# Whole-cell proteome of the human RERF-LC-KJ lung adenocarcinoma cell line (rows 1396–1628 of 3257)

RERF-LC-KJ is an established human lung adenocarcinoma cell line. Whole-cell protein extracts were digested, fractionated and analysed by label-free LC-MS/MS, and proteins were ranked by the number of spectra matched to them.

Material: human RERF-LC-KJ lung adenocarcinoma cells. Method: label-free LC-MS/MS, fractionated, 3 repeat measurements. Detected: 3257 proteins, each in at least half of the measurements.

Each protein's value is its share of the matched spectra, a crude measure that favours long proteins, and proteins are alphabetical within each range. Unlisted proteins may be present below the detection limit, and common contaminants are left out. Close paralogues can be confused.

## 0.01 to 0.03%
Gene name	Description
ACADSB	Short/branched chain specific acyl-CoA dehydrogenase, mitochondrial
ACBD5	Acyl-CoA-binding domain-containing protein 5
ACSF2	Medium-chain acyl-CoA ligase ACSF2, mitochondrial
ADI1	Acireductone dioxygenase
AFDN	Afadin
AKR1C3	Aldo-keto reductase family 1 member C3
AMPD2	AMP deaminase 2
ANLN	Anillin
AP1S1	AP-1 complex subunit sigma-1A
AP2A2	AP-2 complex subunit alpha-2
APOOL	MICOS complex subunit MIC27
ARPC5L	Actin-related protein 2/3 complex subunit 5-like protein
ATP1B3	Sodium/potassium-transporting ATPase subunit beta-3
ATP6V0D1	V-type proton ATPase subunit d 1
ATP6V1E1	V-type proton ATPase subunit E 1
B4GALT4	Beta-1,4-galactosyltransferase 4
BACC1	BPTF-associated chromatin complex component 1
BCLAF1	Bcl-2-associated transcription factor 1
BOLA2	BolA-like protein 2
CA2	Carbonic anhydrase 2
CANT1	Soluble calcium-activated nucleotidase 1
CARHSP1	Calcium-regulated heat-stable protein 1
CASP3	Caspase-3
CBR3	Carbonyl reductase [NADPH] 3
CDC37	Hsp90 co-chaperone Cdc37
CFL2	Cofilin-2
CHORDC1	Cysteine and histidine-rich domain-containing protein 1
CLPX	ATP-dependent clpX-like chaperone, mitochondrial
CLTA	Clathrin light chain A
CLTB	Clathrin light chain B
CMBL	Carboxymethylenebutenolidase homolog
COPS6	COP9 signalosome complex subunit 6
CRYBG2	Beta/gamma crystallin domain-containing protein 2
CSTF2	Cleavage stimulation factor subunit 2
CTNNB1	Catenin beta-1
CUL4B	Cullin-4B
CYCS	Cytochrome c
DCTN5	Dynactin subunit 5
DCTPP1	dCTP pyrophosphatase 1
DDX18	ATP-dependent RNA helicase DDX18
DNAJA3	DnaJ homolog subfamily A member 3, mitochondrial
DNAJB12	DnaJ homolog subfamily B member 12
DNAJB4	DnaJ homolog subfamily B member 4
DOP1B	Protein DOP1B
DRAP1	Dr1-associated corepressor
EDF1	Endothelial differentiation-related factor 1
EFHD1	EF-hand domain-containing protein D1
EFHD2	EF-hand domain-containing protein D2
EIF2S2	Eukaryotic translation initiation factor 2 subunit 2
ELOB	Elongin-B
EMC2	ER membrane protein complex subunit 2
ERH	Enhancer of rudimentary homolog
ERMP1	Endoplasmic reticulum metallopeptidase 1
ERP44	Endoplasmic reticulum resident protein 44
ESD	S-formylglutathione hydrolase
FHL2	Four and a half LIM domains protein 2
FKBP1A	Peptidyl-prolyl cis-trans isomerase FKBP1A
FNDC3A	Fibronectin type-III domain-containing protein 3A
FYCO1	FYVE and coiled-coil domain-containing protein 1
GALNT7	N-acetylgalactosaminyltransferase 7
GAR1	H/ACA ribonucleoprotein complex subunit 1
GBA1	Lysosomal acid glucosylceramidase
GDI1	Rab GDP dissociation inhibitor alpha
GID8	Glucose-induced degradation protein 8 homolog
GLG1	Golgi apparatus protein 1
GLMN	Glomulin
GNAI2	Guanine nucleotide-binding protein G(i) subunit alpha-2
GNAI3	Guanine nucleotide-binding protein G(i) subunit alpha-3
GNPDA1	Glucosamine-6-phosphate deaminase 1
GOLGA1	Golgin subfamily A member 1
GOLT1B	Vesicle transport protein GOT1B
GPX1	Glutathione peroxidase 1
GRB2	Growth factor receptor-bound protein 2
GRHPR	Glyoxylate reductase/hydroxypyruvate reductase
GTF2F1	General transcription factor IIF subunit 1
H1-5	Histone H1.5
H2AC21	Histone H2A type 2-B
HACD3	Very-long-chain (3R)-3-hydroxyacyl-CoA dehydratase 3
HAX1	HCLS1-associated protein X-1
HEBP2	Heme-binding protein 2
HEXA	Beta-hexosaminidase subunit alpha
HIBCH	3-hydroxyisobutyryl-CoA hydrolase, mitochondrial
HLA-A	HLA class I histocompatibility antigen, A alpha chain
HPRT1	Hypoxanthine-guanine phosphoribosyltransferase
HSPA2	Heat shock-related 70 kDa protein 2
HYPK	Huntingtin-interacting protein K
IDE	Insulin-degrading enzyme
IGBP1	Immunoglobulin-binding protein 1
IL18	Interleukin-18
IQGAP3	Ras GTPase-activating-like protein IQGAP3
ISG15	Ubiquitin-like protein ISG15
KIFBP	KIF-binding protein
KPNA1	Importin subunit alpha-5
KPNA2	Importin subunit alpha-1
LAMB1	Laminin subunit beta-1
LAMTOR1	Ragulator complex protein LAMTOR1
LRPAP1	Alpha-2-macroglobulin receptor-associated protein
LRRC57	Leucine-rich repeat-containing protein 57
LSM12	Protein LSM12
LYPLAL1	Lysophospholipase-like protein 1
LZTFL1	Leucine zipper transcription factor-like protein 1
MAN1B1	Endoplasmic reticulum mannosyl-oligosaccharide 1,2-alpha-mannosidase
MAVS	Mitochondrial antiviral-signaling protein
MBOAT7	Membrane-bound acylglycerophosphatidylinositol O-acyltransferase MBOAT7
MCCC1	Methylcrotonoyl-CoA carboxylase subunit alpha, mitochondrial
MCFD2	Multiple coagulation factor deficiency protein 2
MGST2	Microsomal glutathione S-transferase 2
MMAB	Corrinoid adenosyltransferase MMAB
MMS19	MMS19 nucleotide excision repair protein homolog
MPDU1	Mannose-P-dolichol utilization defect 1 protein
MRE11	Double-strand break repair protein MRE11
MRPL18	Large ribosomal subunit protein uL18m
MRPL46	Large ribosomal subunit protein mL46
MRPL58	Large ribosomal subunit protein mL62
MRPL9	Large ribosomal subunit protein bL9m
MRPS18B	Small ribosomal subunit protein mS40
MRPS9	Small ribosomal subunit protein uS9m
MRRF	Ribosome-recycling factor, mitochondrial
MSI2	RNA-binding protein Musashi homolog 2
MST1R	Macrophage-stimulating protein receptor
MTA2	Metastasis-associated protein MTA2
MTX1	Metaxin-1
MVD	Diphosphomevalonate decarboxylase
MYG1	MYG1 exonuclease
MYO18B	Unconventional myosin-XVIIIb
NAA25	N-alpha-acetyltransferase 25, NatB auxiliary subunit
NAE1	NEDD8-activating enzyme E1 regulatory subunit
NCAPG	Condensin complex subunit 3
NDUFA10	NADH dehydrogenase [ubiquinone] 1 alpha subcomplex subunit 10, mitochondrial
NDUFA12	NADH dehydrogenase [ubiquinone] 1 alpha subcomplex subunit 12
NDUFA13	NADH dehydrogenase [ubiquinone] 1 alpha subcomplex subunit 13
NDUFB8	NADH dehydrogenase [ubiquinone] 1 beta subcomplex subunit 8, mitochondrial
NDUFS7	NADH dehydrogenase [ubiquinone] iron-sulfur protein 7, mitochondrial
NMRAL1	NmrA-like family domain-containing protein 1
NNT	NAD(P) transhydrogenase, mitochondrial
NOSIP	Nitric oxide synthase-interacting protein
NUP107	Nuclear pore complex protein Nup107
NUP160	Nuclear pore complex protein Nup160
NUP35	Nucleoporin NUP35
NUP93	Nuclear pore complex protein Nup93
PACS1	Phosphofurin acidic cluster sorting protein 1
PAF1	RNA polymerase II-associated factor 1 homolog
PAWR	PRKC apoptosis WT1 regulator protein
PAXX	Protein PAXX
PCNP	PEST proteolytic signal-containing nuclear protein
PCYT2	Ethanolamine-phosphate cytidylyltransferase
PDS5B	Sister chromatid cohesion protein PDS5 homolog B
PEA15	Astrocytic phosphoprotein PEA-15
PELP1	Proline-, glutamic acid- and leucine-rich protein 1
PEPD	Xaa-Pro dipeptidase
PGP	Glycerol-3-phosphate phosphatase
PLD3	5'-3' exonuclease PLD3
PNPT1	Polyribonucleotide nucleotidyltransferase 1, mitochondrial
POF1B	Protein POF1B
POMP	Proteasome maturation protein
PPFIA1	Liprin-alpha-1
PPP1R14B	Protein phosphatase 1 regulatory subunit 14B
PPP5C	Serine/threonine-protein phosphatase 5
PPT1	Palmitoyl-protein thioesterase 1
PRPF4	U4/U6 small nuclear ribonucleoprotein Prp4
PRRC2A	Protein PRRC2A
PRXL2A	Peroxiredoxin-like 2A
PSMD14	26S proteasome non-ATPase regulatory subunit 14
PSMD5	26S proteasome non-ATPase regulatory subunit 5
PSME2	Proteasome activator complex subunit 2
PTER	N-acetyltaurine hydrolase
PTGR1	Prostaglandin reductase 1
PUM1	Pumilio homolog 1
PYCR3	Pyrroline-5-carboxylate reductase 3
QPRT	Nicotinate-nucleotide pyrophosphorylase [carboxylating]
RAB35	Ras-related protein Rab-35
RAD50	DNA repair protein RAD50
RAI14	Ankycorbin
RAPH1	Ras-associated and pleckstrin homology domains-containing protein 1
RCN2	Reticulocalbin-2
RCN3	Reticulocalbin-3
RFC2	Replication factor C subunit 2
RFC5	Replication factor C subunit 5
RHOG	Rho-related GTP-binding protein RhoG
RIPK1	Receptor-interacting serine/threonine-protein kinase 1
RMDN1	Regulator of microtubule dynamics protein 1
RPA2	Replication protein A 32 kDa subunit
RPS15	Small ribosomal subunit protein uS19
SAFB	Scaffold attachment factor B1
SAP18	Histone deacetylase complex subunit SAP18
SCRN1	Secernin-1
SDCBP2	Syntenin-2
SEC24B	Protein transport protein Sec24B
SEPHS1	Selenide, water dikinase 1
SEPTIN2	Septin-2
SERPINB5	Serpin B5
SLC12A2	Solute carrier family 12 member 2
SLC25A12	Electrogenic aspartate/glutamate antiporter SLC25A12, mitochondrial
SLC44A1	Choline transporter-like protein 1
SMCHD1	Structural maintenance of chromosomes flexible hinge domain-containing protein 1
SNRNP40	U5 small nuclear ribonucleoprotein 40 kDa protein
SNX3	Sorting nexin-3
SNX9	Sorting nexin-9
SORT1	Sortilin
SRRM1	Serine/arginine repetitive matrix protein 1
SSRP1	FACT complex subunit SSRP1
ST14	Suppressor of tumorigenicity 14 protein
STAU1	Double-stranded RNA-binding protein Staufen homolog 1
STX7	Syntaxin-7
TACC2	Transforming acidic coiled-coil-containing protein 2
TATDN1	Deoxyribonuclease TATDN1
TIAL1	Nucleolysin TIAR
TJP3	Tight junction protein ZO-3
TKFC	Triokinase/FMN cyclase
TMED7	Transmembrane emp24 domain-containing protein 7
TMEM109	Voltage-gated monoatomic cation channel TMEM109
TOM1	Target of Myb1 membrane trafficking protein
TOR1AIP1	Torsin-1A-interacting protein 1
TP53I11	Tumor protein p53-inducible protein 11
TPD52L1	Tumor protein D53
TRA2A	Transformer-2 protein homolog alpha
TST	Thiosulfate sulfurtransferase
UBE2G1	Ubiquitin-conjugating enzyme E2 G1
UBE2H	Ubiquitin-conjugating enzyme E2 H
UBE3C	Ubiquitin-protein ligase E3C
UMPS	Uridine 5'-monophosphate synthase
USP8	Ubiquitin carboxyl-terminal hydrolase 8
VBP1	Prefoldin subunit 3
VPS25	Vacuolar protein-sorting-associated protein 25
VPS28	Vacuolar protein sorting-associated protein 28 homolog
VPS29	Vacuolar protein sorting-associated protein 29
VPS53	Vacuolar protein sorting-associated protein 53 homolog
WASL	Actin nucleation-promoting factor WASL
WDR33	pre-mRNA 3' end processing protein WDR33
WNK1	Serine/threonine-protein kinase WNK1
YBX3	Y-box-binding protein 3
ZC3H15	Zinc finger CCCH domain-containing protein 15
ZW10	Centromere/kinetochore protein zw10 homolog